Lipids of female mouse retina from floxed Abca1/Abcg1 Cre-negative controls, positive ion mode

Whole retinas came from female mice with floxed Abca1 and Abcg1 genes and no Cre recombinase, so the cholesterol efflux transporters ABCA1 and ABCG1 are still expressed. These mice serve as controls for lines in which both genes are deleted in rods, cones or myeloid cells. Lipids were measured by reversed-phase LC-MS in positive ion mode, which detects choline- and ethanolamine-containing phospholipids, sphingomyelins and neutral glycerolipids.

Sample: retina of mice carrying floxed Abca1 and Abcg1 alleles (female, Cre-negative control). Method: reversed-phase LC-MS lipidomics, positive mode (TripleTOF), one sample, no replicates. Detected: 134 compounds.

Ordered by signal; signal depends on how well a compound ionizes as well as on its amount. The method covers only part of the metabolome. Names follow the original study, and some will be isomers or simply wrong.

| Rank | Metabolite |
| --- | --- |
| 1 | PC 32:0 |
| 2 | SM 34:1 |
| 3 | PE 40:6 |
| 4 | PE 38:6 |
| 5 | SM 36:1 |
| 6 | PE 38:4 |
| 7 | PE P-40:6 |
| 8 | PE P-38:6 |
| 9 | PE 40:7 |
| 10 | PE P-38:4 |
| 11 | SM 36:2 |
| 12 | PE 38:5 |
| 13 | PE P-40:5 |
| 14 | PE P-38:5 |
| 15 | PE P-36:4 |
| 16 | PE 36:4 |
| 17 | SM 38:1 |
| 18 | PE 36:1 |
| 19 | LPC 16:0 |
| 20 | PE 40:8 |
| 21 | PE 34:1 |
| 22 | SM 34:2 |
| 23 | PE P-36:3 |
| 24 | PE P-36:5 |
| 25 | PE 34:2 |
| 26 | LPC 22:6 |
| 27 | PE 36:2 |
| 28 | LPC 20:3 |
| 29 | DG 38:4 |
| 30 | PE 42:8 |
| 31 | LPE 22:6 |
| 32 | SM 42:2 |
| 33 | PE 38:7 |
| 34 | PC 40:7 |
| 35 | PE P-42:6 |
| 36 | DG 40:6 |
| 37 | PC 34:3 |
| 38 | LPE 18:0 |
| 39 | PE P-36:1 |
| 40 | DG 36:4 |
| 41 | PC 42:7 |
| 42 | SM 40:1 |
| 43 | DG 38:6 |
| 44 | TG 54:6 |
| 45 | SM 40:2 |
| 46 | PC P-34:1 |
| 47 | PC 38:4 |
| 48 | PE 42:6 |
| 49 | TG 50:1 |
| 50 | SM 42:1 |
| 51 | TG 56:6 |
| 52 | TG 56:7 |
| 53 | TG 52:1 |
| 54 | TG 52:2 |
| 55 | DG 32:0 |
| 56 | LPC 19:0 |
| 57 | PC 34:4 |
| 58 | TG 54:5 |
| 59 | TG 60:12 |
| 60 | PC 38:5 |
| 61 | LPE 20:4 |
| 62 | PE 32:1 |
| 63 | PC 50:6 |
| 64 | PC P-32:0 |
| 65 | DG 44:12 |
| 66 | TG 52:3 |
| 67 | PE 35:1 |
| 68 | PC 40:10 |
| 69 | TG 54:4 |
| 70 | DG 34:0 |
| 71 | DG 38:5 |
| 72 | SM 37:1 |
| 73 | TG 54:3 |
| 74 | PS 40:5 |
| 75 | TG 50:2 |
| 76 | TG 52:4 |
| 77 | LPE 16:0 |
| 78 | PE 36:0 |
| 79 | SM 33:1 |
| 80 | DG 36:0 |
| 81 | TG 50:0 |
| 82 | PC 40:9 |
| 83 | SM 37:2 |
| 84 | DG 36:3 |
| 85 | DG 42:10 |
| 86 | LPC P-18:0 |
| 87 | DG 36:1 |
| 88 | TG 48:0 |
| 89 | PE P-32:1 |
| 90 | TG 48:1 |
| 91 | DG 36:2 |
| 92 | PE P-38:1 |
| 93 | PE 21:4 |
| 94 | PC 48:6 |
| 95 | TG 62:12 |
| 96 | TG 60:10 |
| 97 | TG 58:8 |
| 98 | DG 38:3 |
| 99 | SM 35:2 |
| 100 | LPE 18:1 |
| 101 | TG 54:7 |
| 102 | PC 40:8 |
| 103 | TG 58:7 |
| 104 | TG 56:4 |
| 105 | TG 56:8 |
| 106 | TG 52:0 |
| 107 | TG 58:10 |
| 108 | SM 42:4 |
| 109 | SM 41:1 |
| 110 | TG 58:6 |
| 111 | PE P-36:0 |
| 112 | TG 53:0 |
| 113 | PA 42:9 |
| 114 | SM 41:2 |
| 115 | TG 58:9 |
| 116 | TG 50:3 |
| 117 | SM 30:1 |
| 118 | DG 40:7 |
| 119 | PE 37:6 |
| 120 | TG 52:6 |
| 121 | TG 46:0 |
| 122 | TG 66:18 |
| 123 | PC 42:11 |
| 124 | TG 48:2 |
| 125 | TG 54:1 |
| 126 | TG 46:1 |
| 127 | DG 37:4 |
| 128 | TG 40:0 |
| 129 | SM 44:2 |
| 130 | TG 48:3 |
| 131 | PC 18:0 |
| 132 | TG 50:4 |
| 133 | TG 62:14 |
| 134 | TG 49:1 |

Ethanolamine phospholipids with polyunsaturated chains are prominent, including PE 40:6 and PE 38:6 and several plasmalogens (PE P-40:6, PE P-38:6). These are characteristic of retinal and photoreceptor membranes. Triglycerides and diglycerides give only small signals, and cholesterol is not among the identified lipids.